# Mus musculus Eukaryotic translation initiation factor 3 subunit G (Eif3g) (entries 1 to 231 of 463)

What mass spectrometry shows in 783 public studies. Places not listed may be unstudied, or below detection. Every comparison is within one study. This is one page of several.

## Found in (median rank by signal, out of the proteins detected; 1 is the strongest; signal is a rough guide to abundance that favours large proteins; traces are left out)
  MEF cells: rank 190 of 5100 (1 study)
  spinal cord stem cell cultures: rank 290 of 4900 (1 study)
  CGR8 cells: rank 320 of 6000 (1 study)
  activated CD4+ T cells: rank 300 of 4600 (2 studies, 260 to 340)
  B16-F10 cells: rank 400 of 7400 (1 study)
  lung adenocarcinoma cells: rank 360 of 5500 (1 study)
  BMA3.1A7 cells: rank 380 of 5500 (1 study)
  pancreas: rank 440 of 7000 (3 studies, 400 to 640)
  mast cells: rank 430 of 6600 (1 study)
  pancreatic cancer cells: rank 470 of 7100 (1 study)
  retinal progenitor cells: rank 390 of 4700 (1 study)
  hepatoma cells: rank 540 of 8600 (1 study)
  preCFU-E bone marrow progenitors: rank 390 of 4400 (1 study)
  blood progenitor cells: rank 540 of 8300 (1 study)
  tenocytes: rank 470 of 6200 (1 study)
  Paneth cells (Mus musculus with Salmonella enterica): rank 410 of 4600 (1 study)
  spinal cord neural stem cells: rank 450 of 5400 (1 study)
  Hoxb8-FL cells: rank 320 of 2600 (1 study)
  inhibitory forebrain neurons: rank 380 of 3800 (1 study)
  CD8+ T cells: rank 500 of 6500 (15 studies, middle half 400 to 670)
  Ba/F3 cells: rank 450 of 4900 (3 studies, 430 to 1200)
  Paneth cells: rank 430 of 4600 (1 study)
  forebrain excitatory neurons: rank 470 of 4700 (1 study)
  pancreatic epithelial cells: rank 510 of 5400 (1 study)
  embryonic cerebral cortex: rank 540 of 6200 (2 studies, 420 to 670)
  reticulocytes: rank 310 of 2000 (1 study)
  NSC-34 cells: rank 550 of 6300 (1 study)
  pluripotent stem cells: rank 590 of 7000 (1 study)
  neuroblastoma tumor: rank 640 of 8200 (2 studies, 550 to 720)
  neocortex: rank 520 of 5100 (1 study)
  BV-2 cells: rank 560 of 6000 (5 studies, 340 to 720)
  neural stem cells: rank 460 of 4000 (3 studies, 310 to 650)
  lymph node T cells: rank 620 of 7000 (1 study)
  somites: rank 640 of 7500 (1 study)
  embryonic stem cells: rank 520 of 4900 (26 studies, middle half 450 to 620)
  NIH-3T3 cells: rank 500 of 4600 (8 studies, middle half 450 to 580)
  cardiac outflow tract: rank 590 of 6200 (1 study)
  MutuDC cells: rank 600 of 6400 (1 study)
  cancer-associated fibroblasts: rank 560 of 5500 (1 study)
  LM3 cells: rank 570 of 5800 (1 study)
  leukemia stem cells: rank 590 of 6100 (2 studies, 460 to 720)
  AML cells: rank 590 of 5600 (1 study)
  posterior presomitic mesoderm: rank 690 of 7400 (1 study)
  anterior presomitic mesoderm: rank 690 of 7500 (1 study)
  MH22a cells: rank 650 of 6300 (1 study)
  osteoclasts: rank 480 of 3400 (1 study)
  Hoxb8 progenitor cells: rank 570 of 4800 (1 study)
  hematopoietic progenitor cells: rank 670 of 6600 (1 study)
  N9 microglia: rank 660 of 6300 (1 study)
  cone photoreceptors: rank 280 of 1100 (1 study)
  induced regulatory T cells: rank 520 of 3800 (1 study)
  Neuro-2a cells: rank 610 of 5200 (4 studies, 560 to 670)
  preMegE bone marrow progenitors: rank 560 of 4200 (1 study)
  spinal cord macrophages: rank 790 of 8400 (1 study)
  cytotoxic T cells: rank 700 of 6600 (5 studies, 570 to 770)
  spermatocytes: rank 730 of 7000 (1 study)
  small cell lung cancer cells: rank 660 of 5700 (1 study)
  Pfa1 cells: rank 560 of 4100 (1 study)
  lineage-negative bone marrow cells: rank 560 of 4000 (1 study)
  KPK cells: rank 540 of 3700 (1 study)
  RAW264.7 cells (Mus musculus with Streptococcus suis): rank 490 of 2800 (1 study)
  pancreatic islets: rank 700 of 5700 (6 studies, 490 to 1200)
  CLU177 cells: rank 590 of 4100 (1 study)
  thymus: rank 820 of 7800 (3 studies, 680 to 1100)
  pancreatic cancer organoids: rank 660 of 5100 (1 study)
  round spermatids: rank 730 of 6100 (2 studies, 650 to 810)
  RIL-175 cells: rank 410 of 1900 (1 study)
  spleen: rank 730 of 6100 (13 studies, middle half 600 to 1400)
  RAW264.7 cells: rank 660 of 4900 (5 studies, 410 to 740)
  Hepa 1-6 cells: rank 740 of 6100 (2 studies, 600 to 890)
  Th17 cells: rank 640 of 4600 (2 studies, 490 to 790)
  CT26 cells: rank 440 of 2100 (1 study)
  KP-1 cells: rank 580 of 3600 (1 study)
  Th2 cells: rank 820 of 7200 (2 studies, 640 to 1000)
  B16 cells: rank 730 of 5600 (1 study)
  head: rank 750 of 5800 (1 study)
  natural killer cells: rank 670 of 4600 (2 studies, 650 to 690)
  Renca cells: rank 300 of 920 (1 study)
  pericytes: rank 700 of 5000 (1 study)
  activated B cells: rank 880 of 7800 (2 studies, 430 to 1300)
  ML-1 cells: rank 850 of 7000 (1 study)
  kidney medullary cells: rank 660 of 4200 (1 study)
  C2C12 myoblasts: rank 420 of 1700 (1 study)
  C2C12 cells: rank 800 of 6100 (2 studies, 770 to 820)
  bone marrow-derived dendritic cells: rank 580 of 3200 (1 study)
  immortalized bone marrow-derived macrophages: rank 680 of 4400 (5 studies, 300 to 1400)
  muscle-tendon junction: rank 600 of 3400 (1 study)
  fibroblasts: rank 830 of 6400 (2 studies, 530 to 1100)
  pre-B cells: rank 570 of 3000 (2 studies, 530 to 620)
  skin fibroblasts: rank 770 of 5400 (1 study)
  intestine: rank 920 of 7600 (3 studies, 860 to 1300)
  lens: rank 590 of 3100 (2 studies, 550 to 620)
  gastruloids: rank 760 of 5000 (1 study)
  bEnd.3 cells: rank 790 of 5300 (2 studies, 730 to 850)
  embryo head: rank 930 of 7400 (1 study)
  naive CD8+ T cells: rank 740 of 4700 (2 studies, 380 to 1100)
  Hoxb8-derived macrophages: rank 780 of 5100 (2 studies, 740 to 830)
  J774A.1 cells: rank 840 of 5900 (1 study)
  liver sinusoidal endothelial cells: rank 890 of 6500 (1 study)
  CD4+ T cells: rank 860 of 6100 (9 studies, middle half 680 to 1000)
  LSK hematopoietic stem and progenitor cells: rank 430 of 1500 (1 study)
  bone marrow monocytes: rank 710 of 4100 (1 study)
  fetal liver HSPCs: rank 680 of 3800 (1 study)
  embryonic fibroblasts: rank 780 of 4800 (26 studies, middle half 550 to 880)
  IMG microglial cells: rank 990 of 7700 (2 studies, 950 to 1000)
  ovary: rank 940 of 6900 (2 studies, 520 to 1400)
  pancreatic beta cells: rank 590 of 2700 (2 studies, 430 to 750)
  spermatogonia: rank 880 of 5900 (2 studies, 640 to 1100)
  dorsal root ganglion: rank 1000 of 7900 (3 studies, 890 to 2400)
  primary myoblasts: rank 820 of 5000 (2 studies, 820 to 830)
  bone marrow inflammatory monocytes: rank 950 of 6700 (1 study)
  marginal zone B cells: rank 820 of 4900 (1 study)
  splenic marginal zone B cells: rank 820 of 4900 (1 study)
  T-cell blasts: rank 750 of 4100 (1 study)
  MPC3 cells: rank 590 of 2500 (1 study)
  bone marrow pro/pre-B cells: rank 770 of 4200 (1 study)
  muscle stem cells: rank 910 of 5900 (2 studies, 410 to 1400)
  activated T cells: rank 570 of 2300 (1 study)
  blastocyst: rank 790 of 4300 (4 studies, 560 to 830)
  intestinal organoids: rank 810 of 4600 (3 studies, 640 to 1200)
  3T3-L1 adipocytes: rank 650 of 3000 (1 study)
  LLC cells: rank 890 of 5500 (1 study)
  cortical astrocytes: rank 750 of 3900 (2 studies, 540 to 970)
  C2C12 myotubes: rank 740 of 3700 (4 studies, 480 to 1200)
  paw skin: rank 1000 of 6900 (2 studies, 830 to 1200)
  peritoneal exudate cells: rank 840 of 4700 (1 study)
  lung tumor-derived cells: rank 520 of 1800 (1 study)
  neural progenitor cells: rank 600 of 2400 (3 studies, 330 to 710)
  mini-oocytes: rank 970 of 6000 (1 study)
  primary hepatocytes: rank 890 of 4900 (2 studies, 850 to 920)
  kidney glomerulus: rank 1200 of 8800 (1 study)
  large intestine: rank 1100 of 7300 (1 study)
  peritoneal macrophages: rank 1100 of 6800 (1 study)
  cultured microglia: rank 1100 of 7000 (1 study)
  bone marrow neutrophils: rank 820 of 4000 (3 studies, 760 to 1100)
  immortalized macrophages: rank 760 of 3400 (2 studies, 620 to 900)
  renal proximal tubule cells: rank 590 of 2000 (1 study)
  nucleus pulposus: rank 860 of 4300 (1 study)
  spleen B cells: rank 1000 of 5900 (2 studies, 950 to 1100)
  NCU10K cells: rank 800 of 3600 (1 study)
  tendon: rank 800 of 3600 (1 study)
  femur: rank 1100 of 6200 (1 study)
  visceral adipose tissue: rank 1100 of 6300 (2 studies, 860 to 1300)
  embryo: rank 990 of 5400 (2 studies, 620 to 1400)
  lung fibroblasts: rank 1100 of 7100 (1 study)
  stomach: rank 1200 of 7700 (3 studies)
  iKras PDAC cells: rank 980 of 5100 (1 study)
  T cells: rank 980 of 5100 (4 studies, 590 to 1100)
  spleen T cells: rank 800 of 3300 (1 study)
  heart left ventricle: rank 940 of 4600 (4 studies, 580 to 1200)
  B cells: rank 1100 of 6000 (3 studies, 1100 to 1600)
  abscess interface (Mus musculus with Staphylococcus aureus): rank 650 of 2200 (1 study)
  mammary tumor cells: rank 740 of 2800 (2 studies, 400 to 1100)
  macrophages: rank 1000 of 5500 (2 studies, 1000 to 1100)
  E0771 cells: rank 1100 of 6000 (1 study)
  testis: rank 1000 of 5200 (9 studies, middle half 810 to 1100)
  morula: rank 700 of 2400 (4 studies, 440 to 930)
  naive CD4+ T cells: rank 840 of 3500 (4 studies, 530 to 940)
  lung tumor: rank 1000 of 5000 (2 studies, 680 to 1400)
  calvarial osteoblasts: rank 1000 of 4800 (1 study)
  germinal vesicle oocytes: rank 890 of 3800 (2 studies, 830 to 960)
  AML12 cells: rank 930 of 4100 (3 studies, 680 to 940)
  full-grown oocytes: rank 830 of 3200 (2 studies, 790 to 870)
  small intestine: rank 1100 of 6000 (2 studies, 660 to 1600)
  cornea: rank 500 of 1100 (1 study)
  primary neurons: rank 1400 of 9200 (1 study)
  proximal colon: rank 1100 of 5900 (1 study)
  colon crypt stem cells: rank 600 of 1600 (1 study)
  forepaw: rank 890 of 3500 (1 study)
  hippocampal CA pyramidal cell layer: rank 920 of 3800 (1 study)
  distal colon: rank 1200 of 6000 (1 study)
  glomeruli: rank 1500 of 9700 (1 study)
  gastrocnemius muscle: rank 900 of 3400 (5 studies, 350 to 1800)
  bone marrow-derived macrophages: rank 920 of 3600 (13 studies, middle half 770 to 1400)
  activated splenocytes: rank 1100 of 5000 (1 study)
  podocytes: rank 1100 of 5500 (2 studies, 780 to 1500)
  subcutaneous adipose tissue: rank 1200 of 6200 (2 studies, 1100 to 1300)
  lens fiber cells: rank 740 of 2300 (1 study)
  subcutaneous white adipose tissue: rank 1200 of 6100 (3 studies, 910 to 1900)
  cardiac endothelial cells: rank 720 of 2100 (1 study)
  splenic red pulp macrophages: rank 1300 of 6400 (1 study)
  kidney abscess (Mus musculus with Staphylococcus aureus): rank 720 of 2100 (1 study)
  gonadal adipose tissue: rank 1300 of 6400 (1 study)
  muscle satellite cells: rank 830 of 2700 (1 study)
  forearm bone: rank 1300 of 6400 (1 study)
  cortical neurons: rank 1200 of 5200 (8 studies, middle half 1100 to 1400)
  midbrain: rank 1200 of 5100 (1 study)
  adipose tissue: rank 1300 of 6500 (1 study)
  Pfa1 embryonic fibroblasts: rank 730 of 1900 (1 study)
  lymph node fibroblastic reticular cells: rank 880 of 2800 (1 study)
  gonadal white adipocytes: rank 1500 of 7600 (1 study)
  monocytic MDSCs: rank 730 of 1900 (1 study)
  bone marrow: rank 1100 of 4400 (4 studies, 680 to 1800)
  olfactory bulb: rank 1200 of 5200 (2 studies, 1100 to 1300)
  back skin: rank 1000 of 3600 (1 study)
  cortical neurons (Mus musculus with West Nile virus): rank 1200 of 4800 (1 study)
  left atrium: rank 1200 of 5300 (2 studies, 1200 to 1300)
  submandibular gland: rank 1100 of 3900 (1 study)
  MIN6 cells: rank 1300 of 5600 (2 studies, 1000 to 1600)
  cultured hippocampal neurons: rank 1200 of 4400 (1 study)
  glomerulus: rank 1200 of 5100 (4 studies, 880 to 2200)
  GT1-7 cells: rank 1100 of 3700 (1 study)
  liver: rank 1200 of 4800 (91 studies, middle half 990 to 1400)
  cortical GFP-negative cells: rank 1100 of 3900 (2 studies, 1000 to 1200)
  forebrain: rank 1500 of 7600 (1 study)
  cecum: rank 1200 of 4200 (1 study)
  colon (Mus musculus with Citrobacter rodentium): rank 1200 of 4700 (1 study)
  alveolar macrophages: rank 1100 of 4000 (1 study)
  quadriceps muscle: rank 1200 of 4000 (3 studies, 260 to 2700)
  colon absorptive progenitor cells: rank 740 of 1600 (1 study)
  granulosa cells: rank 1000 of 3200 (1 study)
  pelvis: rank 1400 of 6100 (1 study)
  cortical cultures (Mus musculus with Human alphaherpesvirus 1): rank 1200 of 4100 (1 study)
  tail tendon: rank 890 of 2300 (1 study)
  right atrium: rank 1400 of 5500 (2 studies, 1300 to 1500)
  γδT17 cells: rank 1400 of 6100 (1 study)
  dentate gyrus granule cell layer: rank 1100 of 3700 (1 study)
  epididymal white adipose tissue: rank 1300 of 4800 (5 studies, 590 to 1800)
  cardiomyocytes: rank 1400 of 5800 (2 studies, 630 to 2200)
  thalamus: rank 1800 of 8800 (1 study)
  late 2-cell embryo: rank 1400 of 5200 (2 studies, 1300 to 1400)
  microglia: rank 1400 of 5600 (10 studies, middle half 1100 to 1700)
  MII oocytes: rank 1400 of 5200 (3 studies, 1200 to 1600)
  colon: rank 1100 of 3400 (11 studies, middle half 730 to 1200)
  cochlea: rank 740 of 1500 (1 study)
  Hoxb8-derived neutrophils: rank 1200 of 3900 (1 study)
  kidney cortex: rank 820 of 1800 (1 study)
  blood basophils: rank 1200 of 3700 (1 study)
  blood myeloid cells: rank 1500 of 6000 (1 study)
  ileum (Mus musculus with Schistosoma mansoni): rank 640 of 1100 (1 study)
  jejunum: rank 1400 of 5400 (3 studies, 520 to 2200)